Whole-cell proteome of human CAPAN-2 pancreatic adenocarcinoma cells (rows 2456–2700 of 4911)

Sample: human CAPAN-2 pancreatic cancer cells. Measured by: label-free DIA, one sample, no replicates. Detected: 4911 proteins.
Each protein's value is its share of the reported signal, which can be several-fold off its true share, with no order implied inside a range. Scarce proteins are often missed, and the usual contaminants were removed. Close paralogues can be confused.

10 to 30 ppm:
{"symbol": "AAAS", "description": "Aladin"}
{"symbol": "ABCF3", "description": "ATP-binding cassette sub-family F member 3"}
{"symbol": "ABR", "description": "Active breakpoint cluster region-related protein"}
{"symbol": "ACAD8", "description": "Isobutyryl-CoA dehydrogenase, mitochondrial"}
{"symbol": "ACBD5", "description": "Acyl-CoA-binding domain-containing protein 5"}
{"symbol": "ACSS2", "description": "Acetyl-coenzyme A synthetase, cytoplasmic"}
{"symbol": "ACTR1B", "description": "Beta-centractin"}
{"symbol": "ADI1", "description": "Acireductone dioxygenase"}
{"symbol": "ADNP", "description": "Activity-dependent neuroprotector homeobox protein"}
{"symbol": "ADSL", "description": "Adenylosuccinate lyase"}
{"symbol": "AFAP1L2", "description": "Actin filament-associated protein 1-like 2"}
{"symbol": "AGPAT3", "description": "1-acyl-sn-glycerol-3-phosphate acyltransferase gamma"}
{"symbol": "AGPAT5", "description": "1-acyl-sn-glycerol-3-phosphate acyltransferase epsilon"}
{"symbol": "AKR1C3", "description": "Aldo-keto reductase family 1 member C3"}
{"symbol": "AKT1", "description": "RAC-alpha serine/threonine-protein kinase"}
{"symbol": "ALG1", "description": "Chitobiosyldiphosphodolichol beta-mannosyltransferase"}
{"symbol": "ANKHD1", "description": "Ankyrin repeat and KH domain-containing protein 1"}
{"symbol": "APPL1", "description": "DCC-interacting protein 13-alpha"}
{"symbol": "ARFGEF1", "description": "Brefeldin A-inhibited guanine nucleotide-exchange protein 1"}
{"symbol": "ARHGAP5", "description": "Rho GTPase-activating protein 5"}
{"symbol": "ATP2C1", "description": "Calcium-transporting ATPase type 2C member 1"}
{"symbol": "ATP6AP1", "description": "V-type proton ATPase subunit S1"}
{"symbol": "ATP6V1G1", "description": "V-type proton ATPase subunit G 1"}
{"symbol": "AVL9", "description": "Late secretory pathway protein AVL9 homolog"}
{"symbol": "B3GALT5", "description": "Beta-1,3-galactosyltransferase 5"}
{"symbol": "BAG3", "description": "BAG family molecular chaperone regulator 3"}
{"symbol": "BAZ1A", "description": "Bromodomain adjacent to zinc finger domain protein 1A"}
{"symbol": "BCAM", "description": "Basal cell adhesion molecule"}
{"symbol": "BCAR1", "description": "Breast cancer anti-estrogen resistance protein 1"}
{"symbol": "BCAR3", "description": "Breast cancer anti-estrogen resistance protein 3"}
{"symbol": "BCAT1", "description": "Branched-chain-amino-acid aminotransferase, cytosolic"}
{"symbol": "BID", "description": "BH3-interacting domain death agonist"}
{"symbol": "BPGM", "description": "Bisphosphoglycerate mutase"}
{"symbol": "BPNT2", "description": "Golgi-resident adenosine 3',5'-bisphosphate 3'-phosphatase"}
{"symbol": "BRCC3", "description": "Lys-63-specific deubiquitinase BRCC36"}
{"symbol": "CARM1", "description": "Histone-arginine methyltransferase CARM1"}
{"symbol": "CDKN2AIP", "description": "CDKN2A-interacting protein"}
{"symbol": "CHTOP", "description": "Chromatin target of PRMT1 protein"}
{"symbol": "CIAO1", "description": "Probable cytosolic iron-sulfur protein assembly protein CIAO1"}
{"symbol": "CLIC5", "description": "Chloride intracellular channel protein 5"}
{"symbol": "COG1", "description": "Conserved oligomeric Golgi complex subunit 1"}
{"symbol": "COG2", "description": "Conserved oligomeric Golgi complex subunit 2"}
{"symbol": "COG4", "description": "Conserved oligomeric Golgi complex subunit 4"}
{"symbol": "COQ8A", "description": "Atypical kinase COQ8A, mitochondrial"}
{"symbol": "CPOX", "description": "Oxygen-dependent coproporphyrinogen-III oxidase, mitochondrial"}
{"symbol": "CRIP2", "description": "Cysteine-rich protein 2"}
{"symbol": "CRNKL1", "description": "Crooked neck-like protein 1"}
{"symbol": "CSNK1A1", "description": "Casein kinase I isoform alpha"}
{"symbol": "CTPS2", "description": "CTP synthase 2"}
{"symbol": "DDX56", "description": "Probable ATP-dependent RNA helicase DDX56"}
{"symbol": "DECR2", "description": "Peroxisomal 2,4-dienoyl-CoA reductase [(3E)-enoyl-CoA-producing]"}
{"symbol": "DENR", "description": "Density-regulated protein"}
{"symbol": "DGKA", "description": "Diacylglycerol kinase alpha"}
{"symbol": "DHX16", "description": "Pre-mRNA-splicing factor ATP-dependent RNA helicase DHX16"}
{"symbol": "DNAAF10", "description": "Dynein axonemal assembly factor 10"}
{"symbol": "DNAJC10", "description": "DnaJ homolog subfamily C member 10"}
{"symbol": "DNAJC5", "description": "DnaJ homolog subfamily C member 5"}
{"symbol": "DOCK7", "description": "Dedicator of cytokinesis protein 7"}
{"symbol": "DRG2", "description": "Developmentally-regulated GTP-binding protein 2"}
{"symbol": "DST", "description": "Dystonin"}
{"symbol": "DTD1", "description": "D-aminoacyl-tRNA deacylase 1"}
{"symbol": "EEFSEC", "description": "Selenocysteine-specific elongation factor"}
{"symbol": "EIF2B5", "description": "Translation initiation factor eIF2B subunit epsilon"}
{"symbol": "ELP1", "description": "Elongator complex protein 1"}
{"symbol": "EMC7", "description": "Endoplasmic reticulum membrane protein complex subunit 7"}
{"symbol": "EMC8", "description": "ER membrane protein complex subunit 8"}
{"symbol": "EPS8L3", "description": "Epidermal growth factor receptor kinase substrate 8-like protein 3"}
{"symbol": "FAF1", "description": "FAS-associated factor 1"}
{"symbol": "FAM107B", "description": "Protein FAM107B"}
{"symbol": "FAM114A1", "description": "Protein NOXP20"}
{"symbol": "FKBP15", "description": "FK506-binding protein 15"}
{"symbol": "FRG1", "description": "Protein FRG1"}
{"symbol": "FTH1", "description": "Ferritin heavy chain"}
{"symbol": "FUCA2", "description": "Plasma alpha-L-fucosidase"}
{"symbol": "GCA", "description": "Grancalcin"}
{"symbol": "GIGYF2", "description": "GRB10-interacting GYF protein 2"}
{"symbol": "GNL3", "description": "Guanine nucleotide-binding protein-like 3"}
{"symbol": "GOLGA2", "description": "Golgin subfamily A member 2"}
{"symbol": "GOPC", "description": "Golgi-associated PDZ and coiled-coil motif-containing protein"}
{"symbol": "GOSR1", "description": "Golgi SNAP receptor complex member 1"}
{"symbol": "GPD1L", "description": "Glycerol-3-phosphate dehydrogenase 1-like protein"}
{"symbol": "GRWD1", "description": "Glutamate-rich WD repeat-containing protein 1"}
{"symbol": "GTF2F1", "description": "General transcription factor IIF subunit 1"}
{"symbol": "GTPBP1", "description": "GTP-binding protein 1"}
{"symbol": "HARS2", "description": "Histidine--tRNA ligase, mitochondrial"}
{"symbol": "HBS1L", "description": "HBS1-like protein"}
{"symbol": "HCCS", "description": "Holocytochrome c-type synthase"}
{"symbol": "HIP1R", "description": "Huntingtin-interacting protein 1-related protein"}
{"symbol": "HSPA14", "description": "Heat shock 70 kDa protein 14"}
{"symbol": "HSPB8", "description": "Heat shock protein beta-8"}
{"symbol": "IDUA", "description": "Alpha-L-iduronidase"}
{"symbol": "IFIT3", "description": "Interferon-induced protein with tetratricopeptide repeats 3"}
{"symbol": "IFT25", "description": "Intraflagellar transport protein 25 homolog"}
{"symbol": "IPO11", "description": "Importin-11"}
{"symbol": "IQGAP3", "description": "Ras GTPase-activating-like protein IQGAP3"}
{"symbol": "ISCU", "description": "Iron-sulfur cluster assembly enzyme ISCU"}
{"symbol": "ITCH", "description": "E3 ubiquitin-protein ligase Itchy homolog"}
{"symbol": "ITPK1", "description": "Inositol-tetrakisphosphate 1-kinase"}
{"symbol": "IWS1", "description": "Protein IWS1 homolog"}
{"symbol": "KDM1A", "description": "Lysine-specific histone demethylase 1A"}
{"symbol": "KDM3B", "description": "Lysine-specific demethylase 3B"}
{"symbol": "KPNA3", "description": "Importin subunit alpha-4"}
{"symbol": "LCLAT1", "description": "Lysocardiolipin acyltransferase 1"}
{"symbol": "LSR", "description": "Lipolysis-stimulated lipoprotein receptor"}
{"symbol": "MAP7D1", "description": "MAP7 domain-containing protein 1"}
{"symbol": "MAPRE3", "description": "Microtubule-associated protein RP/EB family member 3"}
{"symbol": "MCCC1", "description": "Methylcrotonoyl-CoA carboxylase subunit alpha, mitochondrial"}
{"symbol": "MCMBP", "description": "Mini-chromosome maintenance complex-binding protein"}
{"symbol": "ME1", "description": "NADP-dependent malic enzyme"}
{"symbol": "MFAP1", "description": "Microfibrillar-associated protein 1"}
{"symbol": "MFN1", "description": "Mitofusin-1"}
{"symbol": "MGMT", "description": "Methylated-DNA--protein-cysteine methyltransferase"}
{"symbol": "MLPH", "description": "Melanophilin"}
{"symbol": "MORF4L1", "description": "Mortality factor 4-like protein 1"}
{"symbol": "MRPL16", "description": "Large ribosomal subunit protein uL16m"}
{"symbol": "MRPL44", "description": "Large ribosomal subunit protein mL44"}
{"symbol": "MRPL48", "description": "Large ribosomal subunit protein mL48"}
{"symbol": "MRPS15", "description": "Small ribosomal subunit protein uS15m"}
{"symbol": "MRPS2", "description": "Small ribosomal subunit protein uS2m"}
{"symbol": "MYO1B", "description": "Unconventional myosin-Ib"}
{"symbol": "MYO5B", "description": "Unconventional myosin-Vb"}
{"symbol": "NAA25", "description": "N-alpha-acetyltransferase 25, NatB auxiliary subunit"}
{"symbol": "NARS2", "description": "Asparaginyl-tRNA synthetase"}
{"symbol": "NCAPG", "description": "Condensin complex subunit 3"}
{"symbol": "NDRG3", "description": "Protein NDRG3"}
{"symbol": "NDUFA6", "description": "NADH dehydrogenase [ubiquinone] 1 alpha subcomplex subunit 6"}
{"symbol": "NDUFB9", "description": "NADH dehydrogenase [ubiquinone] 1 beta subcomplex subunit 9"}
{"symbol": "NECAP2", "description": "Adaptin ear-binding coat-associated protein 2"}
{"symbol": "NEK9", "description": "Serine/threonine-protein kinase Nek9"}
{"symbol": "NFYC", "description": "Nuclear transcription factor Y subunit gamma"}
{"symbol": "NHERF2", "description": "Na(+)/H(+) exchange regulatory cofactor NHE-RF2"}
{"symbol": "NIF3L1", "description": "NIF3-like protein 1"}
{"symbol": "NOC4L", "description": "Nucleolar complex protein 4 homolog"}
{"symbol": "NOL6", "description": "Nucleolar protein 6"}
{"symbol": "NOP16", "description": "Nucleolar protein 16"}
{"symbol": "NOSIP", "description": "Nitric oxide synthase-interacting protein"}
{"symbol": "NRBP1", "description": "Nuclear receptor-binding protein"}
{"symbol": "NT5DC1", "description": "5'-nucleotidase domain-containing protein 1"}
{"symbol": "NUDCD3", "description": "NudC domain-containing protein 3"}
{"symbol": "NUDT9", "description": "ADP-ribose pyrophosphatase, mitochondrial"}
{"symbol": "NUFIP2", "description": "FMR1-interacting protein NUFIP2"}
{"symbol": "NUP35", "description": "Nucleoporin NUP35"}
{"symbol": "NUP43", "description": "Nucleoporin Nup43"}
{"symbol": "NUP58", "description": "Nucleoporin p58/p45"}
{"symbol": "OAS1", "description": "2'-5'-oligoadenylate synthase 1"}
{"symbol": "OS9", "description": "Protein OS-9"}
{"symbol": "OXA1L", "description": "Mitochondrial inner membrane protein OXA1L"}
{"symbol": "PANK4", "description": "4'-phosphopantetheine phosphatase"}
{"symbol": "PAPOLA", "description": "Poly(A) polymerase alpha"}
{"symbol": "PARN", "description": "Poly(A)-specific ribonuclease PARN"}
{"symbol": "PBK", "description": "Lymphokine-activated killer T-cell-originated protein kinase"}
{"symbol": "PCCA", "description": "Propionyl-CoA carboxylase alpha chain, mitochondrial"}
{"symbol": "PCM1", "description": "Pericentriolar material 1 protein"}
{"symbol": "PGM3", "description": "Phosphoacetylglucosamine mutase"}
{"symbol": "PHF6", "description": "PHD finger protein 6"}
{"symbol": "PI4K2A", "description": "Phosphatidylinositol 4-kinase type 2-alpha"}
{"symbol": "PIGT", "description": "GPI-anchor transamidase component PIGT"}
{"symbol": "PLAU", "description": "Urokinase-type plasminogen activator"}
{"symbol": "PLEKHA6", "description": "Pleckstrin homology domain-containing family A member 6"}
{"symbol": "PLGRKT", "description": "Plasminogen receptor (KT)"}
{"symbol": "PLOD1", "description": "Procollagen-lysine,2-oxoglutarate 5-dioxygenase 1"}
{"symbol": "PNKP", "description": "Bifunctional polynucleotide phosphatase/kinase"}
{"symbol": "POLR1A", "description": "DNA-directed RNA polymerase I subunit RPA1"}
{"symbol": "PPFIBP1", "description": "Liprin-beta-1"}
{"symbol": "PPIC", "description": "Peptidyl-prolyl cis-trans isomerase C"}
{"symbol": "PPP1R13L", "description": "RelA-associated inhibitor"}
{"symbol": "PRKCD", "description": "Protein kinase C delta type"}
{"symbol": "PRPF38B", "description": "Pre-mRNA-splicing factor 38B"}
{"symbol": "PRPS1", "description": "Ribose-phosphate pyrophosphokinase 1"}
{"symbol": "PRRC1", "description": "Protein PRRC1"}
{"symbol": "PRXL2A", "description": "Peroxiredoxin-like 2A"}
{"symbol": "PSMF1", "description": "Proteasome inhibitor PI31 subunit"}
{"symbol": "PTGR2", "description": "Prostaglandin reductase 2"}
{"symbol": "PTPN6", "description": "Tyrosine-protein phosphatase non-receptor type 6"}
{"symbol": "PUM3", "description": "Pumilio homolog 3"}
{"symbol": "PWP2", "description": "Periodic tryptophan protein 2 homolog"}
{"symbol": "RAB13", "description": "Ras-related protein Rab-13"}
{"symbol": "RANBP3", "description": "Ran-binding protein 3"}
{"symbol": "RBBP5", "description": "Retinoblastoma-binding protein 5"}
{"symbol": "RBM12B", "description": "RNA-binding protein 12B"}
{"symbol": "RDH14", "description": "Retinol dehydrogenase 14"}
{"symbol": "RFC1", "description": "Replication factor C subunit 1"}
{"symbol": "RFC4", "description": "Replication factor C subunit 4"}
{"symbol": "RGS10", "description": "Regulator of G-protein signaling 10"}
{"symbol": "RING1", "description": "E3 ubiquitin-protein ligase RING1"}
{"symbol": "RPIA", "description": "Ribose-5-phosphate isomerase"}
{"symbol": "RPS6KA4", "description": "Ribosomal protein S6 kinase alpha-4"}
{"symbol": "RSF1", "description": "Remodeling and spacing factor 1"}
{"symbol": "RSU1", "description": "Ras suppressor protein 1"}
{"symbol": "SAMHD1", "description": "Deoxynucleoside triphosphate triphosphohydrolase SAMHD1"}
{"symbol": "SCD", "description": "Stearoyl-CoA desaturase"}
{"symbol": "SCRN2", "description": "Secernin-2"}
{"symbol": "SDF2", "description": "Stromal cell-derived factor 2"}
{"symbol": "SH3BGRL2", "description": "SH3 domain-binding glutamic acid-rich-like protein 2"}
{"symbol": "SLC30A7", "description": "Zinc transporter 7"}
{"symbol": "SLC44A2", "description": "Choline transporter-like protein 2"}
{"symbol": "SLFN5", "description": "Schlafen family member 5"}
{"symbol": "SMARCB1", "description": "SWI/SNF-related matrix-associated actin-dependent regulator of chromatin subfamily B member 1"}
{"symbol": "SMARCE1", "description": "SWI/SNF-related matrix-associated actin-dependent regulator of chromatin subfamily E member 1"}
{"symbol": "SMYD5", "description": "Protein-lysine N-trimethyltransferase SMYD5"}
{"symbol": "SNX9", "description": "Sorting nexin-9"}
{"symbol": "SRA1", "description": "Steroid receptor RNA activator 1"}
{"symbol": "SRXN1", "description": "Sulfiredoxin-1"}
{"symbol": "TACC2", "description": "Transforming acidic coiled-coil-containing protein 2"}
{"symbol": "TAOK3", "description": "Serine/threonine-protein kinase TAO3"}
{"symbol": "TBCD", "description": "Tubulin-specific chaperone D"}
{"symbol": "TBL3", "description": "Transducin beta-like protein 3"}
{"symbol": "TFB2M", "description": "Dimethyladenosine transferase 2, mitochondrial"}
{"symbol": "TIMM21", "description": "Mitochondrial import inner membrane translocase subunit Tim21"}
{"symbol": "TK2", "description": "Thymidine kinase 2, mitochondrial"}
{"symbol": "TMA16", "description": "Translation machinery-associated protein 16"}
{"symbol": "TMC4", "description": "Voltage-gated chloride channel TMC4"}
{"symbol": "TMEM179B", "description": "Transmembrane protein 179B"}
{"symbol": "TMEM205", "description": "Transmembrane protein 205"}
{"symbol": "TMUB1", "description": "Transmembrane and ubiquitin-like domain-containing protein 1"}
{"symbol": "TOMM34", "description": "Mitochondrial import receptor subunit TOM34"}
{"symbol": "TOR4A", "description": "Torsin-4A"}
{"symbol": "TRAF2", "description": "TNF receptor-associated factor 2"}
{"symbol": "TRMT5", "description": "tRNA (guanine(37)-N(1))-methyltransferase"}
{"symbol": "TSG101", "description": "Tumor susceptibility gene 101 protein"}
{"symbol": "TSR1", "description": "Pre-rRNA-processing protein TSR1 homolog"}
{"symbol": "TUBB2B", "description": "Tubulin beta-2B chain"}
{"symbol": "TXNRD2", "description": "Thioredoxin reductase 2, mitochondrial"}
{"symbol": "UBA5", "description": "Ubiquitin-like modifier-activating enzyme 5"}
{"symbol": "UBE2S", "description": "Ubiquitin-conjugating enzyme E2 S"}
{"symbol": "UBE2V1", "description": "Ubiquitin-conjugating enzyme E2 variant 1"}
{"symbol": "UBE3C", "description": "Ubiquitin-protein ligase E3C"}
{"symbol": "UBL4A", "description": "Ubiquitin-like protein 4A"}
{"symbol": "UBL5", "description": "Ubiquitin-like protein 5"}
{"symbol": "UBLCP1", "description": "Ubiquitin-like domain-containing CTD phosphatase 1"}
{"symbol": "UBR1", "description": "E3 ubiquitin-protein ligase UBR1"}
{"symbol": "UBXN7", "description": "UBX domain-containing protein 7"}
{"symbol": "UCK2", "description": "Uridine-cytidine kinase 2"}
{"symbol": "UFD1", "description": "Ubiquitin recognition factor in ER-associated degradation protein 1"}
{"symbol": "USP15", "description": "Ubiquitin carboxyl-terminal hydrolase 15"}
{"symbol": "USP47", "description": "Ubiquitin carboxyl-terminal hydrolase 47"}
{"symbol": "VKORC1L1", "description": "Vitamin K epoxide reductase complex subunit 1-like protein 1"}
{"symbol": "VPS26B", "description": "Vacuolar protein sorting-associated protein 26B"}
{"symbol": "VPS28", "description": "Vacuolar protein sorting-associated protein 28 homolog"}
{"symbol": "VPS4A", "description": "Vacuolar protein sorting-associated protein 4A"}
{"symbol": "WAPL", "description": "Wings apart-like protein homolog"}
{"symbol": "WASL", "description": "Actin nucleation-promoting factor WASL"}
{"symbol": "WDFY1", "description": "WD repeat and FYVE domain-containing protein 1"}
{"symbol": "YY1", "description": "Transcriptional repressor protein YY1"}
{"symbol": "ZNRD2", "description": "Protein ZNRD2"}